## clpP, ATP-dependent Clp protease proteolytic subunit, Pseudomonas putida

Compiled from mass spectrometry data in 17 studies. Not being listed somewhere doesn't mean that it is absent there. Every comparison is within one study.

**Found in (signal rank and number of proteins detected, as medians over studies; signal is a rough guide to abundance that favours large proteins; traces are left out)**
- cultured cells: no. 340 of 1900 (16 studies, middle half 280 to 380)

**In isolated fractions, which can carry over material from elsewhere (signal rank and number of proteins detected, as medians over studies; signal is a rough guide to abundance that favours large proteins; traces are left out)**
- cultured cells, membranes: no. 210 of 2400 (1 study)

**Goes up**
- 2-aminoethylphosphonate as sole phosphorus source vs low phosphate — membrane-enriched fraction of cultured Pseudomonas putida BIRD-1 ΔaepXVW mutant cells — 1.6× (n=3)

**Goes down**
- 1 g/L isoprenol vs no isoprenol — Pseudomonas putida KT2440 carrying an empty vector — 1.6× (n=4)